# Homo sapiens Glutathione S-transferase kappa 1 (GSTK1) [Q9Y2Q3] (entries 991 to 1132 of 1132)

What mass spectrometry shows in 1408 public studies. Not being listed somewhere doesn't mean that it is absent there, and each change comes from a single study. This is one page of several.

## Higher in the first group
day 9 of differentiation vs day 0 iPSCs [human Ff-I01 iPSCs differentiated into hepatocyte-like cells in 2D culture]: 2.1× (n=3)
day 11 of differentiation vs day 0 iPSCs [human Ff-I01 iPSCs differentiated into hepatocyte-like cells in 2D culture]: 4.2× (n=3)
day 13 of differentiation vs day 0 iPSCs [human Ff-I01 iPSCs differentiated into hepatocyte-like cells in 2D culture]: 9.1× (n=3); this study has 2 more such comparisons
basal-out suspension culture vs Matrigel culture, both in differentiation medium for 6 days [human jejunal enteroids derived from adult stem cells]: 2.1× (n=4)
apical-out suspension culture vs Matrigel culture, both in differentiation medium for 6 days [human jejunal enteroids derived from adult stem cells]: 2.8× (n=4)
imatinib-resistant ImR vs parental K562, both drug-free [human K562 chronic myeloid leukemia cells and their imatinib-resistant derivative ImR]: 2.1× (n=4)
chromophobe renal cell carcinoma tumour vs adjacent healthy kidney tissue [adjacent non-tumour kidney tissue from patients with chromophobe renal cell carcinoma]: 1.7× (n=10)
hepatocellular carcinoma vs intrahepatic cholangiocarcinoma on normal liver [fresh-frozen tumour tissue from patients with liver or bile duct cancers]: 4.4× (n=6)
LNCaP prostate cancer cells vs benign RWPE-1 cells, both in MEM [human LNCaP prostate cancer cells vs human RWPE-1 benign prostate epithelial cells]: 1.6× (n=3)
compound T (48 h) vs DMSO [human LNCaP cells]: 1.6× (n=3)
co-culture with neural progenitor cells vs spheroids alone [human MCF-7 breast cancer cells FACS-sorted from 3D spheroids]: 1.3× (n=4)
STARD7 shRNA knockdown vs control shRNA [human MCF7 breast cancer cells]: 1.6× (n=3)
palbociclib (7 days) vs DMSO, in serum-containing medium [human MDA-MB-231 breast cancer cells]: 2.6× (n=2)
palbociclib (7 days) vs DMSO, serum-free medium for the last 24 h [human MDA-MB-231 breast cancer cells]: 2.4× (n=3)
radioresistant vs parental (radiosensitive) [human MDA-MB-231 triple-negative breast cancer cells]: 3.5× (n=3)
crenolanib plus HPI-1 combination vs DMSO control [human MOLM-14 acute myeloid leukemia cells]: 1.3× (n=3)
interferon gamma (M1 polarisation) vs M-CSF-only control [surface proteins of human monocyte-derived macrophages differentiated in culture from CD14+ blood monocytes]: 1.8× (n=2)
interleukin-4 (M2a polarisation) vs M-CSF-only control [surface proteins of human monocyte-derived macrophages differentiated in culture from CD14+ blood monocytes]: 2.8× (n=2)
IFN-γ (48 h) vs no IFN-γ, both with PTP4A1 siRNA [human NCI-H1944 lung adenocarcinoma cells]: 1.3× (n=3)
MEK inhibitor (72 h) vs DMSO [human high-grade serous ovarian cancer cells]: 1.8× (n=3)
PRLX-93936 (500 nM, 10 h) vs DMSO [human PANC-1 pancreatic cancer cells]: 1.6× (n=3)
day 59 duct-like organoids vs day 13 pancreatic progenitors [pancreatic cells differentiated in vitro from human embryonic stem cell line HUES8]: 2.8× (n=3)
500 nM brequinar (7 days) vs DMSO [human PaTu-8902 pancreatic cancer cells]: 1.6× (n=3)
5 uM brequinar (7 days) vs DMSO [human PaTu-8902 pancreatic cancer cells]: 1.5× (n=3)
5 uM brequinar (24 h) vs DMSO [human PaTu-8988T pancreatic cancer cells]: 1.5× (n=3)
long-term zinc treatment vs untreated [human PC-3 prostate cancer cells]: 2.2× (n=3)
PC3 prostate cancer cells vs benign RWPE-1 cells, both in MEM [human PC3 prostate cancer cells vs human RWPE-1 benign prostate epithelial cells]: 6.4× (n=3)
compound T (48 h) vs DMSO [human PC3 cells]: 1.7× (n=3)
doxycycline-induced EWSR1-FLI1 knockdown vs untreated [human POE Ewing sarcoma cells with doxycycline-inducible EWSR1-FLI1 shRNA]: 1.5× (n=3)
day 3 vs day 0 of neuronal induction, 2D culture [human ReNcell neural stem cells differentiated into neurons]: 1.4× (n=2)
day 8 vs day 0 of neuronal induction, 2D culture [human ReNcell neural stem cells differentiated into neurons]: 1.6× (n=2)
day 18 vs day 0 of neuronal induction, 2D culture [human ReNcell neural stem cells differentiated into neurons]: 1.7× (n=2)
FLCN knockout vs FLCN wild-type [human RPTEC/TERT1 renal proximal tubular epithelial cells]: 2.2× (n=3)
10 µM TBBPS vs DMSO (8 days) [in vitro differentiated human SGBS adipocytes]: 1.7× (n=4)
FT671 vs DMSO, undifferentiated [human SH-SY5Y neuroblastoma cells]: 2.6× (n=3)
retinoic acid in 10% FBS for 6 days vs undifferentiated [human SH-SY5Y neuroblastoma cells]: 1.7× (n=3)
differentiation for 10 days vs undifferentiated, wild type [human SH-SY5Y neuroblastoma cells]: 2.8× (n=3)
long-term endurance training vs untrained, in men [vastus lateralis skeletal muscle of adult men]: 1.5× (n=9)
long-term endurance training vs untrained, in women [vastus lateralis skeletal muscle of adult women]: 1.6× (n=8)
MZ1-resistant vs parental [human SUM159 breast cancer cells]: 2.6× (n=4)
hypoxia vs normoxia, both at pH 7.4 [human SW1222 colorectal cancer cells]: 1.6× (n=3)
SW620 vs SW480 cells [human SW620 colorectal adenocarcinoma cells vs human SW480 colorectal adenocarcinoma cells]: 1.7× (n=3)
TNF plus cycloheximide (4 h) vs before treatment [culture supernatant of human THP-1 cells]: 2.3× (n=4)
PMA-differentiated M0 macrophages vs undifferentiated THP-1 monocytes [PMA-differentiated human THP-1 macrophages vs human THP-1 cells]: 3.1× (n=3)
M2-like polarization (IL-4 + IL-13) vs M0 macrophages [PMA-differentiated human THP-1 macrophages]: 1.5× (n=3)
2% DMSO vs N2B27 medium without DMSO [human naive pluripotent stem cells differentiated in 2D culture toward trophectoderm]: 2.6×
temozolomide for 6 days vs untreated [human U251 glioblastoma cells under continuous temozolomide treatment]: 1.7× (n=5)
DON plus prostratin vs untreated [human U937 promonocytic cells]: 1.4× (n=3)
reconditioning with whole blood vs decellularized [tissue-engineered human veins]: 3.4× (n=15)
TA shRNA knockdown vs no knockdown, both with doxycycline for 9 days [human WaGa Merkel cell carcinoma cells]: 2.1× (n=3)
TA shRNA knockdown vs wild type (10 days) [human WaGa Merkel cell carcinoma cells]: 2× (n=3)
etoposide-resistant WERI-ETOR vs parental WERI-RB1 [human WERI-RB1 retinoblastoma cells]: 1.7× (n=5)

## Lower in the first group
influenza A virus infection (18 h) vs mock [human A549 cells]: 1.9× (n=3)
ulcerative colitis affected area vs control [ascending colon biopsies from pediatric patients]: 1.5× (n=30)
EBV infection (2 days) vs uninfected [primary B cells isolated from human peripheral blood and cultured]: 1.7× (n=3)
EBV infection (4 days) vs uninfected [primary B cells isolated from human peripheral blood and cultured]: 2.1× (n=3)
EBV infection (7 days) vs uninfected [primary B cells isolated from human peripheral blood and cultured]: 1.7× (n=3)
EBV infection (14 days) vs uninfected [primary B cells isolated from human peripheral blood and cultured]: 1.8× (n=3)
EBV infection (28 days) vs uninfected [primary B cells isolated from human peripheral blood and cultured]: 1.9× (n=3)
c9+FTLD-TDP vs healthy control [brain tissue from human donors]: 1.7× (n=10)
BT-549 triple-negative breast cancer cells vs non-tumorigenic MCF-10A cells [human BT-549 breast cancer cells vs human MCF-10A breast epithelial cells]: 2.1× (n=9)
3D culture vs 2D culture [human C3A hepatocellular carcinoma cells]: 1.8× (n=3)
ERRα shRNA knockdown vs control shRNA [human Caki-1 clear cell renal carcinoma cells]: 2.4× (n=3)
day 43 vs day 0 of differentiation [human cerebral organoids derived from stem cells]: 1.5× (n=4)
day 70 vs day 0 of differentiation [human cerebral organoids derived from stem cells]: 1.4× (n=4)
day 120 vs day 0 of differentiation [human cerebral organoids derived from stem cells]: 1.4× (n=4)
96 h after BCR stimulation vs before stimulation [primary chronic lymphocytic leukemia B cells from peripheral blood of patients, cultured ex vivo]: 1.9× (n=6)
cerebral amyloid angiopathy vs non-demented controls (Braak 0-3) [frontal cortex tissue homogenates from human donors]: 1.5× (n=5)
ILE-Deg-tFT expression vs no fusion protein [human HEK293 Flp-In T-REx cells]: 1.7× (n=4)
MFN2-FLAG re-expression vs MFN2 knockout [human HEK293 cells]: 1.8× (n=5)
LYSET knockout vs wild type [lysosomes purified from human HEK293T cells]: 1.7× (n=3)
HNF4A DNA-binding domain deletion vs wild type, at day 9 [hepatic progenitor cells (day 9 of differentiation) derived from human embryonic stem cells]: 2.5× (n=4)
HNF4A DNA-binding domain deletion vs wild type, at day 16 [immature hepatocytes (day 16 of differentiation) derived from human embryonic stem cells]: 5.2× (n=4)
iPSC 201B7 vs parental dermal fibroblasts [human induced pluripotent stem cells 201B7 vs human dermal fibroblasts HDF1388 in culture]: 5.5× (n=3)
day 4 of differentiation vs day 0 iPSCs [human Ff-I01 iPSCs differentiated into hepatocyte-like cells in 2D culture]: 1.5× (n=2)
day 34 vs day 22 of differentiation [kidney organoids differentiated from human induced pluripotent stem cells]: 2.1× (n=3)
lymphocyte-rich hepatocellular carcinoma vs adjacent normal tissue [formalin-fixed paraffin-embedded liver tissue from patients with hepatocellular carcinoma]: 1.7× (n=13)
severe alcohol-related hepatitis vs alcohol-related cirrhosis [RIPA-soluble protein fraction of human liver tissue]: 1.6× (n=12)
CL1-5 cell line vs CL1-0 cell line [membrane proteins from human lung adenocarcinoma cell lines]: 1.9× (n=3)
large cell neuroendocrine carcinoma vs adenocarcinoma [early-stage non-small cell lung cancer tumours]: 1.5× (n=10)
tamoxifen-resistant (TAMR) vs parental, both serum-starved and unstimulated [human MCF7 breast cancer cells]: 1.7× (n=3)
MDA-MB-231 triple-negative breast cancer cells vs non-tumorigenic MCF-10A cells [human MDA-MB-231 breast cancer cells vs human MCF-10A breast epithelial cells]: 1.5× (n=9)
100 nM crenolanib vs DMSO control [extracellular vesicles secreted by human MOLM-14 acute myeloid leukemia cells]: 1.3× (n=3)
48 h after enzymatic dissociation vs undissociated monolayer [human induced pluripotent stem cell-derived retinal pigment epithelium monolayers]: 1.4× (n=3)
lapatinib plus human serum vs lapatinib alone [human SK-BR-3 breast cancer cells]: 1.5× (n=2)
periprosthetic joint infection vs non-infectious arthroplasty failure [sonicate fluid from arthroplasty components removed at revision surgery from people]: 3× (n=24)
chronic vs acute stimulation at day 6 [in vitro stimulated primary human T cells]: 2.6× (n=3)
chronic vs acute stimulation at day 8 [in vitro stimulated primary human T cells]: 4× (n=3)
U266 EVs vs MM.1s EVs [extracellular vesicles from human U266 multiple myeloma cells vs extracellular vesicles from human MM.1s multiple myeloma cells]: 11× (n=3)
stage T2-T3 grade 3 vs stage Ta grade 1 tumours [urothelial bladder cancer tissue from patients]: 2.1× (n=6)

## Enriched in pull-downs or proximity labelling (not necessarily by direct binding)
TMEM192-HA Lyso-IP of wild type cells vs cells without HA tag [anti-HA Lyso-IP from human ARPE19 cells]: 2.1× (n=4)
UXT BioID vs EGFP BioID, with FBS [streptavidin pull-downs of BioID-labelled proteins from human Flp-In T-REx 293 cells]: 2.1× (n=3)
wild-type TTP-APEX2 pull-down vs GFP-APEX2 pull-down [streptavidin pull-downs of APEX2-labelled proteins from human HEK293 cells expressing APEX2-fused constructs]: 3.4× (n=3)
anti-SSBP1 antibody vs control IgG [antibody-guided proximity-labeling pull-downs from human HEK293T cells]: 5× (n=3)
anti-TOMM20 antibody vs control IgG [antibody-guided proximity-labeling pull-downs from human HEK293T cells]: 7.1× (n=3)
StcE E447D pull-down vs unenriched lysate [StcE E447D mucin pull-downs from human K562 leukemia cell lysate vs human K562 leukemia cell lysate]: 9.1× (n=3)
TRIM24 pull-down vs IgG [RIME pull-downs from human MCF-7 cells]: 8.4× (n=4)
StcE E447D pull-down vs unenriched lysate [StcE E447D mucin pull-downs from human OVCAR-3 ovarian cancer cell lysate vs human OVCAR-3 ovarian cancer cell lysate]: 11× (n=3)

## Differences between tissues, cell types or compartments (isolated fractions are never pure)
embryonal carcinoma cells vs foreskin fibroblasts [Homo sapiens]: 3.8× lower (n=3)
late vs early endosomes, infected without amphotericin B [Homo sapiens A549 cells]: 2× lower (n=3)
primary adipocytes vs stromal vascular fraction [Homo sapiens]: 1.5× higher (n=7)
density fraction 4 (endo-lysosomal-enriched EVs) vs fraction 1 (plasma membrane-enriched EVs) [extracellular vesicles isolated by density gradient from postmortem brain tissue of individuals with Alzheimer's disease]: 2× higher (n=8)
density fraction 7 (mitochondria-enriched EVs) vs fraction 4 (endo-lysosomal-enriched EVs) [extracellular vesicles isolated by density gradient from postmortem brain tissue of individuals with Alzheimer's disease]: 3.4× higher (n=8)
density fraction 8 vs fraction 1 [extracellular vesicles isolated by density gradient from postmortem brain tissue of individuals with Alzheimer's disease]: 10× higher (n=5)
immune-enriched vs tumor-enriched cellular neighborhood [archival FFPE triple-negative breast cancer tissue, laser-microdissected cellular neighborhoods]: 1.5× lower (n=4)
membrane/organelle fraction vs cytosol, resting cells [Homo sapiens CD4+ T cells]: 6.5× higher (n=3)
CD8+ T cells vs B cells [Homo sapiens]: 2× higher (n=4)
isolated cerebral vessels vs bulk cortical tissue [cortical brain tissue of healthy adult humans]: 9.3× higher (n=4)
embryonic stem cells vs foreskin fibroblasts [Homo sapiens]: 5.1× lower (n=3)
fibroblasts vs embryonic stem cells [Homo sapiens]: 4.2× higher (n=3)
fibroblasts vs iPSCs [Homo sapiens]: 5.5× higher (n=3)
foreskin fibroblasts vs H9 embryonic stem cells [Homo sapiens]: 3× higher (n=3)
foreskin fibroblasts vs HS980 embryonic stem cells [Homo sapiens]: 3.7× higher (n=3)
nuclear vs cytoplasmic fraction, mock-infected [Homo sapiens foreskin fibroblasts]: 13× lower (n=3)
tumor cell regions vs cancer-associated fibroblast regions [Homo sapiens]: 3.7× higher (n=3)
nuclear fraction vs cytoplasmic fraction [Homo sapiens HEK293F cells]: quantified only in cytoplasm input (n=4)
microsomes vs cell lysate [human HEK293T cells expressing cleavable epitope-tagged REEP5]: 1.4× higher (n=3)
hepatic stellate cells vs hepatocytes [Homo sapiens]: 6.6× lower (n=3)
HLE cells vs PH5CH hepatocytes [Homo sapiens]: 1.6× lower (n=3)
HT-29 cells vs iPSCs [Homo sapiens]: 8.4× higher (n=3)
Huh-7 Lunet hepatoma cells vs HEK293 cells [Homo sapiens]: 1.9× higher (n=4)
HUVECs vs iPSCs [Homo sapiens]: 6.3× higher (n=3)
hiPS cells vs HEK293 cells, both carrying inducible KRAB-dCas9 [Homo sapiens]: 5.9× lower (n=3)
neurites vs somata, wild-type ZNF804A [Homo sapiens iPSC-derived cortical neurons]: 2.4× lower (n=5)
KURAMOCHI vs NIHOVCAR3 cells [Homo sapiens]: 3.9× higher (n=6)
CD44-negative GLAST-negative oligodendrocyte-like cells vs CD44-positive GLAST-positive astrocyte-like cells [sorted cells of the IDH1-mutant astrocytoma-derived line LGG275 after growth factor withdrawal]: 2× lower (n=3)
liver sinusoidal endothelial cells vs hepatocytes [Homo sapiens]: 17× lower (n=3)
MCF-7 vs HEK293 cells [Homo sapiens]: 2.9× higher (n=3)
MoVes vs small EVs [extracellular vesicles from human MDA-MB-231 breast cancer cells]: 24× higher (n=3)
nucleus vs whole cell input [human neural stem cells]: 2.4× lower (n=4)
nucleus vs cytosol [human neural stem cells]: 2.7× lower (n=4)
hSYN1::dTomato+ neurons vs SOX2::EGFP+ progenitors at day 40 [Homo sapiens]: 2.1× lower (n=3)
hSYN1::dTomato+ neurons vs SOX2::EGFP+ progenitors at day 60 [Homo sapiens]: 1.3× lower (n=3)
islets vs exocrine tissue, non-pregnant [Homo sapiens]: 1.5× lower (n=6)
stroma vs tumor epithelium [Homo sapiens]: 2.2× lower (n=15)
PC3 vs 22RV1 cells, both vehicle controls in full medium [Homo sapiens]: 2.6× lower (n=2)
RKO cells vs iPSCs [Homo sapiens]: 2.5× higher (n=3)
small extracellular vesicles vs cell lysate [human SW480 colorectal cancer cells]: quantified only in SW480 lysate (n=3)
small membrane-bound remnants vs cell lysate [human SW480 colorectal cancer cells]: 3.2× lower (n=3)
large extracellular vesicles vs cell lysate [human SW620 colorectal cancer cells]: 5× lower (n=3)
extracellular vesicles vs whole cell lysate [Homo sapiens trophectoderm stem cells]: 2.4× lower (n=6)

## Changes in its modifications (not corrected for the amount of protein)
K62 GlyGly(K) remnant of ubiquitin and ISG15 conjugation (Q9Y2Q3): ISG15 knockdown vs control [lipid droplets isolated from oleic acid-treated, Mycobacterium tuberculosis-infected human THP-1 macrophages]: 2.3× lower (n=3)